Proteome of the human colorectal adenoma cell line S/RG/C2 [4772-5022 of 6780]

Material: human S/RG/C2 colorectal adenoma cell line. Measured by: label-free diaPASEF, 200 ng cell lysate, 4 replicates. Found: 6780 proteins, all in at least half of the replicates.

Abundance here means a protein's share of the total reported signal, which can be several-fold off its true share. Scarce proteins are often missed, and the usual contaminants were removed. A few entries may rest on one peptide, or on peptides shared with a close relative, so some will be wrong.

* Sister chromatid cohesion protein PDS5 homolog B (PDS5B) [Q9NTI5] — 15 ppm
* CREB-regulated transcription coactivator 1 (CRTC1) [Q6UUV9] — 15 ppm
* Liprin-beta-1 (PPFIBP1) [Q86W92] — 15 ppm
* Ubiquitin-like modifier-activating enzyme ATG7 (ATG7) [O95352] — 15 ppm
* Mothers against decapentaplegic homolog 2 (SMAD2) [Q15796] — 15 ppm
* Nebulin-related-anchoring protein (NRAP) [Q86VF7] — 15 ppm
* GTP-binding protein 10 (GTPBP10) [A4D1E9] — 15 ppm
* Ubiquinone biosynthesis monooxygenase COQ6, mitochondrial (COQ6) [Q9Y2Z9] — 15 ppm
* Galectin-7 (LGALS7) [P47929] — 15 ppm
* Pyruvate carboxylase, mitochondrial (PC) [P11498] — 15 ppm
* Transmembrane channel-like protein 7 (TMC7) [Q7Z402] — 15 ppm
* Intraflagellar transport protein 27 homolog (IFT27) [Q9BW83] — 15 ppm
* Galectin-8 (LGALS8) [O00214] — 15 ppm
* Probable ATP-dependent RNA helicase DHX35 (DHX35) [Q9H5Z1] — 15 ppm
* Serum response factor-binding protein 1 (SRFBP1) [Q8NEF9] — 15 ppm
* Trafficking protein particle complex subunit 9 (TRAPPC9) [Q96Q05] — 15 ppm
* Zinc finger protein 217 (ZNF217) [O75362] — 15 ppm
* Zinc finger protein 503 (ZNF503) [Q96F45] — 15 ppm
* Coiled-coil and C2 domain-containing protein 1B (CC2D1B) [Q5T0F9] — 15 ppm
* Rabankyrin-5 (ANKFY1) [Q9P2R3] — 15 ppm
* Liprin-alpha-1 (PPFIA1) [Q13136] — 15 ppm
* Protein PALS1 (PALS1) [Q8N3R9] — 15 ppm
* EF-hand calcium-binding domain-containing protein 4A (CRACR2B) [Q8N4Y2] — 15 ppm
* Transmembrane protein 102 (TMEM102) [Q8N9M5] — 15 ppm
* Septin-1 (SEPTIN1) [Q8WYJ6] — 15 ppm, detected in 3 of 4
* DnaJ homolog subfamily C member 21 (DNAJC21) [Q5F1R6] — 15 ppm
* Elafin (PI3) [P19957] — 15 ppm, detected in 3 of 4
* Zinc finger protein 581 (ZNF581) [Q9P0T4] — 15 ppm
* WD repeat-containing protein 26 (WDR26) [Q9H7D7] — 15 ppm
* E3 ubiquitin-protein ligase AMFR (AMFR) [Q9UKV5] — 15 ppm
* Sin3 histone deacetylase corepressor complex component SDS3 (SUDS3) [Q9H7L9] — 15 ppm
* Splicing regulator ARVCF (ARVCF) [O00192] — 15 ppm
* COP9 signalosome complex subunit 1 (GPS1) [Q13098] — 15 ppm
* Thymidine phosphorylase (TYMP) [P19971] — 15 ppm
* Alpha-ketoglutarate-dependent dioxygenase FTO (FTO) [Q9C0B1] — 15 ppm
* General transcription factor 3C polypeptide 3 (GTF3C3) [Q9Y5Q9] — 15 ppm
* E3 ubiquitin-protein ligase TRIM33 (TRIM33) [Q9UPN9] — 15 ppm
* Protein O-GlcNAcase (OGA) [O60502] — 15 ppm
* Sideroflexin-2 (SFXN2) [Q96NB2] — 15 ppm
* Epsin-2 (EPN2) [O95208] — 15 ppm
* Beta-arrestin-2 (ARRB2) [P32121] — 15 ppm
* Gamma-glutamylaminecyclotransferase (GGACT) [Q9BVM4] — 15 ppm
* Nuclear receptor coactivator 3 (NCOA3) [Q9Y6Q9] — 15 ppm
* Leucine rich adaptor protein 1-like (LURAP1L) [Q8IV03] — 15 ppm
* Bromodomain-containing protein 7 (BRD7) [Q9NPI1] — 15 ppm
* Bone morphogenetic protein 2 (BMP2) [P12643] — 15 ppm
* Alanine--tRNA ligase, mitochondrial (AARS2) [Q5JTZ9] — 15 ppm
* Guanine nucleotide-binding protein G(o) subunit alpha (GNAO1) [P09471] — 15 ppm, detected in 3 of 4
* Regulator of nonsense transcripts 3B (UPF3B) [Q9BZI7] — 15 ppm
* Protein FAM83G (FAM83G) [A6ND36] — 15 ppm
* Malonate--CoA ligase ACSF3, mitochondrial (ACSF3) [Q4G176] — 15 ppm
* Neurolysin, mitochondrial (NLN) [Q9BYT8] — 15 ppm
* Signal-induced proliferation-associated 1-like protein 1 (SIPA1L1) [O43166] — 15 ppm
* E3 ubiquitin-protein ligase RNF25 (RNF25) [Q96BH1] — 15 ppm
* EH domain-binding protein 1-like protein 1 (EHBP1L1) [Q8N3D4] — 15 ppm
* Vacuolar protein sorting-associated protein 26B (VPS26B) [Q4G0F5] — 15 ppm
* Zinc finger protein 384 (ZNF384) [Q8TF68] — 15 ppm
* Ufm1-specific protease 2 (UFSP2) [Q9NUQ7] — 15 ppm
* tRNA N6-adenosine threonylcarbamoyltransferase (OSGEP) [Q9NPF4] — 15 ppm
* Protein AF-17 (MLLT6) [P55198] — 15 ppm
* Survival motor neuron protein (SMN1) [Q16637] — 15 ppm
* Thiamine pyrophosphokinase 1 (TPK1) [Q9H3S4] — 15 ppm
* Ubiquitin carboxyl-terminal hydrolase 11 (USP11) [P51784] — 15 ppm
* AP-1 complex subunit gamma-like 2 (AP1G2) [O75843] — 15 ppm
* Beta-arrestin-1 (ARRB1) [P49407] — 15 ppm
* Protein kish-A (TMEM167A) [Q8TBQ9] — 15 ppm
* tRNA (guanine(6)-N(2))-methyltransferase THUMP3 (THUMPD3) [Q9BV44] — 15 ppm
* Derlin-1 (DERL1) [Q9BUN8] — 15 ppm
* Deoxynucleoside triphosphate triphosphohydrolase SAMHD1 (SAMHD1) [Q9Y3Z3] — 15 ppm
* Angiogenic factor with G patch and FHA domains 1 (AGGF1) [Q8N302] — 15 ppm
* Switch-associated protein 70 (SWAP70) [Q9UH65] — 15 ppm
* Krueppel-like factor 13 (KLF13) [Q9Y2Y9] — 15 ppm
* Origin recognition complex subunit 2 (ORC2) [Q13416] — 15 ppm, detected in 3 of 4
* Nucleolar complex protein 4 homolog (NOC4L) [Q9BVI4] — 15 ppm
* Calcium-transporting ATPase type 2C member 1 (ATP2C1) [P98194] — 15 ppm
* TIMELESS-interacting protein (TIPIN) [Q9BVW5] — 15 ppm
* Post-GPI attachment to proteins factor 6 (PGAP6) [Q9HCN3] — 15 ppm
* TNFAIP3-interacting protein 2 (TNIP2) [Q8NFZ5] — 15 ppm
* Methionine aminopeptidase 2 (METAP2) [P50579] — 15 ppm
* Protein cordon-bleu (COBL) [O75128] — 15 ppm
* Peptidyl-prolyl cis-trans isomerase FKBP10 (FKBP10) [Q96AY3] — 15 ppm
* Probable phospholipid-transporting ATPase IIB (ATP9B) [O43861] — 15 ppm
* Kinetochore protein NDC80 homolog (NDC80) [O14777] — 15 ppm
* Putative divalent cation/proton antiporter TMEM165 (TMEM165) [Q9HC07] — 15 ppm
* Integrator complex subunit 3 (INTS3) [Q68E01] — 15 ppm
* Protein FAM83F (FAM83F) [Q8NEG4] — 15 ppm
* Sphingomyelin phosphodiesterase (SMPD1) [P17405] — 15 ppm
* tRNA N(3)-cytidine methyltransferase METTL2B (METTL2B) [Q6P1Q9] — 15 ppm
* Sodium/hydrogen exchanger 1 (SLC9A1) [P19634] — 15 ppm
* Protein Aster-C (GRAMD1C) [Q8IYS0] — 15 ppm
* Kinesin-like protein KIF22 (KIF22) [Q14807] — 15 ppm
* Glutathione S-transferase Mu 3 (GSTM3) [P21266] — 15 ppm
* tRNA (adenine(58)-N(1))-methyltransferase non-catalytic subunit TRM6 (TRMT6) [Q9UJA5] — 15 ppm
* Alpha-parvin (PARVA) [Q9NVD7] — 15 ppm
* BMP-2-inducible protein kinase (BMP2K) [Q9NSY1] — 15 ppm
* Calcium uptake protein 1, mitochondrial (MICU1) [Q9BPX6] — 15 ppm
* Nuclear receptor-binding protein (NRBP1) [Q9UHY1] — 15 ppm
* Armadillo repeat-containing X-linked protein 3 (ARMCX3) [Q9UH62] — 15 ppm
* Serine/threonine-protein kinase RIO3 (RIOK3) [O14730] — 15 ppm
* Homeobox protein PKNOX1 (PKNOX1) [P55347] — 15 ppm
* Mitochondrial thiamine pyrophosphate carrier (SLC25A19) [Q9HC21] — 15 ppm
* Ras-related protein Rab-19 (RAB19) [A4D1S5] — 14 ppm
* La-related protein 7 (LARP7) [Q4G0J3] — 14 ppm
* MAPK regulated corepressor interacting protein 2 (MCRIP2) [Q9BUT9] — 14 ppm
* RNA-binding protein 38 (RBM38) [Q9H0Z9] — 14 ppm
* PAX3- and PAX7-binding protein 1 (PAXBP1) [Q9Y5B6] — 14 ppm
* ADP-ribose glycohydrolase OARD1 (OARD1) [Q9Y530] — 14 ppm
* GA-binding protein subunit beta-2 (GABPB2) [Q8TAK5] — 14 ppm
* Proteasome assembly chaperone 1 (PSMG1) [O95456] — 14 ppm
* UDP-glucuronosyltransferase 2A3 (UGT2A3) [Q6UWM9] — 14 ppm
* Gamma-secretase subunit APH-1A (APH1A) [Q96BI3] — 14 ppm
* Ubiquitin-conjugating enzyme E2 R1 (CDC34) [P49427] — 14 ppm
* Protein PRRC2B (PRRC2B) [Q5JSZ5] — 14 ppm
* Cleavage and polyadenylation specificity factor subunit 2 (CPSF2) [Q9P2I0] — 14 ppm
* Cell cycle progression protein 1 (CCPG1) [Q9ULG6] — 14 ppm
* Nucleolar and spindle-associated protein 1 (NUSAP1) [Q9BXS6] — 14 ppm
* FAS-associated death domain protein (FADD) [Q13158] — 14 ppm
* Protein PALS2 (PALS2) [Q9NZW5] — 14 ppm
* Protein sel-1 homolog 3 (SEL1L3) [Q68CR1] — 14 ppm
* Roundabout homolog 2 (ROBO2) [Q9HCK4] — 14 ppm
* CREB-regulated transcription coactivator 2 (CRTC2) [Q53ET0] — 14 ppm
* Telomerase Cajal body protein 1 (WRAP53) [Q9BUR4] — 14 ppm
* Ubiquitin-like modifier-activating enzyme 5 (UBA5) [Q9GZZ9] — 14 ppm
* SCY1-like protein 2 (SCYL2) [Q6P3W7] — 14 ppm
* Cullin-5 (CUL5) [Q93034] — 14 ppm
* ATPase family AAA domain-containing protein 2B (ATAD2B) [Q9ULI0] — 14 ppm
* Exosome complex component RRP42 (EXOSC7) [Q15024] — 14 ppm
* DIS3-like exonuclease 2 (DIS3L2) [Q8IYB7] — 14 ppm
* Protein RER1 (RER1) [O15258] — 14 ppm
* Ribosome quality control complex subunit NEMF (NEMF) [O60524] — 14 ppm
* Protein Hook homolog 2 (HOOK2) [Q96ED9] — 14 ppm
* Protein LRATD1 (LRATD1) [Q96KN4] — 14 ppm
* Adenylosuccinate lyase (ADSL) [P30566] — 14 ppm
* Transcription elongation factor SPT6 (SUPT6H) [Q7KZ85] — 14 ppm
* Inactive rhomboid protein 1 (RHBDF1) [Q96CC6] — 14 ppm
* Late secretory pathway protein AVL9 homolog (AVL9) [Q8NBF6] — 14 ppm
* Oxysterol-binding protein-related protein 11 (OSBPL11/OSBPL10) [Q9BXB4] — 14 ppm
* Bcl-2-like protein 11 (BCL2L11) [O43521] — 14 ppm
* Arf-GAP with dual PH domain-containing protein 2 (ADAP2) [Q9NPF8] — 14 ppm
* Dual specificity protein phosphatase 3 (DUSP3) [P51452] — 14 ppm
* TBC1 domain family member 5 (TBC1D5) [Q92609] — 14 ppm
* Charged multivesicular body protein 4c (CHMP4C) [Q96CF2] — 14 ppm
* ATP-dependent RNA helicase DHX30 (DHX30) [Q7L2E3] — 14 ppm
* Protein HID1 (HID1) [Q8IV36] — 14 ppm
* Rab-like protein 2A (RABL2A/RABL2B) [Q9UBK7] — 14 ppm
* Pericentrin (PCNT) [O95613] — 14 ppm
* Docking protein 1 (DOK1) [Q99704] — 14 ppm
* GTP cyclohydrolase 1 feedback regulatory protein (GCHFR) [P30047] — 14 ppm
* DCN1-like protein 5 (DCUN1D5) [Q9BTE7] — 14 ppm
* Mediator of RNA polymerase II transcription subunit 26 (MED26) [O95402] — 14 ppm
* Factor VII-activating protease (HABP2) [Q14520] — 14 ppm
* Glutaredoxin-2, mitochondrial (GLRX2) [Q9NS18] — 14 ppm
* Ankyrin repeat domain-containing protein 39 (ANKRD39) [Q53RE8] — 14 ppm
* Aladin (AAAS) [Q9NRG9] — 14 ppm
* 40S small subunit processome assembly factor 1 (FSAF1) [Q8NDD1] — 14 ppm
* Protein naked cuticle homolog 2 (NKD2) [Q969F2] — 14 ppm
* Transcription initiation factor TFIID subunit 9B (TAF9B) [Q9HBM6] — 14 ppm
* Receptor-type tyrosine-protein phosphatase delta (PTPRD) [P23468] — 14 ppm
* eEF1A lysine and N-terminal methyltransferase (METTL13) [Q8N6R0] — 14 ppm
* 40-kDa huntingtin-associated protein (F8A1) [P23610] — 14 ppm
* Phenylalanine--tRNA ligase, mitochondrial (FARS2) [O95363] — 14 ppm
* Arf-GAP with dual PH domain-containing protein 1 (ADAP1) [O75689] — 14 ppm
* rRNA-processing protein UTP23 homolog (UTP23) [Q9BRU9] — 14 ppm
* von Hippel-Lindau disease tumor suppressor (VHL) [P40337] — 14 ppm
* Importin subunit alpha-5 (KPNA1) [P52294] — 14 ppm
* Selenocysteine-specific elongation factor (EEFSEC) [P57772] — 14 ppm
* Uncharacterized protein FAM241A (FAM241A) [Q8N8J7] — 14 ppm
* Focal adhesion kinase 1 (PTK2) [Q05397] — 14 ppm
* Serine/threonine-protein kinase TAO1 (TAOK1) [Q7L7X3] — 14 ppm
* 60S ribosomal export protein NMD3 (NMD3) [Q96D46] — 14 ppm
* V-type proton ATPase subunit C 1 (ATP6V1C1) [P21283] — 14 ppm
* Deubiquitinating protein VCPIP1 (VCPIP1) [Q96JH7] — 14 ppm
* Smoothelin (SMTN) [P53814] — 14 ppm
* Dynein axonemal assembly factor 5 (DNAAF5) [Q86Y56] — 14 ppm
* Chromodomain-helicase-DNA-binding protein 8 (CHD8) [Q9HCK8] — 14 ppm
* N-terminal Xaa-Pro-Lys N-methyltransferase 1 (NTMT1) [Q9BV86] — 14 ppm
* WASH complex subunit 4 (WASHC4) [Q2M389] — 14 ppm
* DNA polymerase beta (POLB) [P06746] — 14 ppm
* SID1 transmembrane family member 2 (SIDT2) [Q8NBJ9] — 14 ppm
* POTE ankyrin domain family member I (POTEI) [P0CG38] — 14 ppm
* RNA exonuclease 4 (REXO4) [Q9GZR2] — 14 ppm
* Bile salt export pump (ABCB11) [O95342] — 14 ppm
* Glycogen [starch] synthase, muscle (GYS1) [P13807] — 14 ppm
* Centrosome-associated protein CEP250 (CEP250) [Q9BV73] — 14 ppm
* Kinesin-like protein KIF11 (KIF11) [P52732] — 14 ppm
* GA-binding protein alpha chain (GABPA) [Q06546] — 14 ppm
* Sphingolipid delta(4)-desaturase DES1 (DEGS1) [O15121] — 14 ppm
* Thymidine kinase 2, mitochondrial (TK2) [O00142] — 14 ppm
* Mid1-interacting protein 1 (MID1IP1) [Q9NPA3] — 14 ppm
* Protein S100-A8 (S100A8) [P05109] — 14 ppm
* Centromere/kinetochore protein zw10 homolog (ZW10) [O43264] — 14 ppm
* Pleckstrin homology domain-containing family A member 1 (PLEKHA1) [Q9HB21] — 14 ppm
* Membrane-bound transcription factor site-1 protease (MBTPS1) [Q14703] — 14 ppm
* Microfibril-associated glycoprotein 3 (MFAP3) [P55082] — 14 ppm
* Guanine nucleotide-binding protein G(i) subunit alpha-1 (GNAI1) [P63096] — 14 ppm
* Armadillo repeat-containing protein 6 (ARMC6) [Q6NXE6] — 14 ppm
* C2H2-type domain-containing protein (LOC728743) [A0A286YF50] — 14 ppm
* Deoxynucleotidyltransferase terminal-interacting protein 1 (DNTTIP1) [Q9H147] — 14 ppm
* Protein Shroom2 (SHROOM2) [Q13796] — 14 ppm
* Inositol polyphosphate 1-phosphatase (INPP1) [P49441] — 14 ppm
* Transmembrane emp24 domain-containing protein 3 (TMED3) [Q9Y3Q3] — 14 ppm
* ADP-ribosylation factor GTPase-activating protein 3 (ARFGAP3) [Q9NP61] — 14 ppm
* Vacuolar protein sorting-associated protein 8 homolog (VPS8) [Q8N3P4] — 14 ppm
* Protein phosphatase 1H (PPM1H) [Q9ULR3] — 14 ppm
* Tumor protein p63-regulated gene 1-like protein (TPRG1L) [Q5T0D9] — 14 ppm
* RNA-binding protein 15 (RBM15) [Q96T37] — 14 ppm
* Vacuole membrane protein 1 (VMP1) [Q96GC9] — 14 ppm
* Box C/D snoRNA protein 1 (ZNHIT6) [Q9NWK9] — 14 ppm
* Fasciculation and elongation protein zeta-2 (FEZ2) [Q9UHY8] — 14 ppm
* Putative GTP-binding protein 6 (GTPBP6) [O43824] — 14 ppm
* Chromatin assembly factor 1 subunit A (CHAF1A) [Q13111] — 14 ppm
* ATR-interacting protein (ATRIP) [Q8WXE1] — 14 ppm
* Protein TANC1 (TANC1) [Q9C0D5] — 14 ppm
* NAD-dependent protein deacylase sirtuin-6 (SIRT6) [Q8N6T7] — 14 ppm
* Intercellular adhesion molecule 2 (ICAM2) [P13598] — 14 ppm
* Embigin (EMB) [Q6PCB8] — 14 ppm
* WD repeat-containing protein 13 (WDR13) [Q9H1Z4] — 14 ppm
* ETS domain-containing protein Elk-1 (ELK1) [P19419] — 14 ppm
* NELL2-interacting cell ontogeny regulator 1 (NICOL1) [Q5BLP8] — 14 ppm
* Protein KRI1 homolog (KRI1) [Q8N9T8] — 14 ppm
* Calcium/calmodulin-dependent protein kinase type 1D (CAMK1D) [Q8IU85] — 14 ppm
* 5-taurinomethyluridine-[tRNA] synthase subunit GTPB3, mitochondrial (GTPBP3) [Q969Y2] — 14 ppm
* Protein kintoun (DNAAF2) [Q9NVR5] — 14 ppm
* Tissue factor (F3) [P13726] — 14 ppm
* Oxysterol-binding protein-related protein 9 (OSBPL9) [Q96SU4] — 14 ppm
* DNA-binding protein RFX5 (RFX5) [P48382] — 14 ppm
* Pleckstrin homology domain-containing family S member 1 (PLEKHS1) [Q5SXH7] — 14 ppm
* Retinaldehyde dehydrogenase 3 (ALDH1A3) [P47895] — 14 ppm
* 5'-AMP-activated protein kinase subunit gamma-1 (PRKAG1) [P54619] — 14 ppm
* Protein FAM98A (FAM98A) [Q8NCA5] — 14 ppm
* Ribosomal protein uL30-like (RPL7L1) [Q6DKI1] — 14 ppm
* Ceramide transfer protein (CERT1) [Q9Y5P4] — 14 ppm
* Macoilin (MACO1) [Q8N5G2] — 14 ppm
* Perilipin-2 (PLIN2) [Q99541] — 14 ppm
* Proton myo-inositol cotransporter (SLC2A13) [Q96QE2] — 14 ppm
* Fatty acyl-CoA reductase 2 (FAR2) [Q96K12] — 14 ppm
* 12S rRNA N(4)-cytidine methyltransferase METTL15 (METTL15) [A6NJ78] — 14 ppm
* Pseudouridylate synthase TRUB1 (TRUB1) [Q8WWH5] — 14 ppm
* MARVEL domain-containing protein 2 (MARVELD2) [Q8N4S9] — 14 ppm
* PHD finger protein 3 (PHF3) [Q92576] — 14 ppm
* Kelch-like ECH-associated protein 1 (KEAP1) [Q14145] — 13 ppm
* DNA-directed RNA polymerase III subunit RPC4 (POLR3D) [P05423] — 13 ppm
* SH2 domain-containing adapter protein B (SHB) [Q15464] — 13 ppm
* Exosome RNA helicase MTR4 (MTREX) [P42285] — 13 ppm
* Coiled-coil domain-containing protein 92 (CCDC92) [Q53HC0] — 13 ppm
* Glutaredoxin-like protein C5orf63 (C5orf63) [A6NC05] — 13 ppm
* N-acetyl-D-glucosamine kinase (NAGK) [Q9UJ70] — 13 ppm
* Complex I assembly factor TIMMDC1, mitochondrial (TIMMDC1) [Q9NPL8] — 13 ppm
* Coiled-coil domain-containing protein 85C (CCDC85C) [A6NKD9] — 13 ppm
* GPI ethanolamine phosphate transferase 1 (PIGN) [O95427] — 13 ppm
* Hexokinase HKDC1 (HKDC1) [Q2TB90] — 13 ppm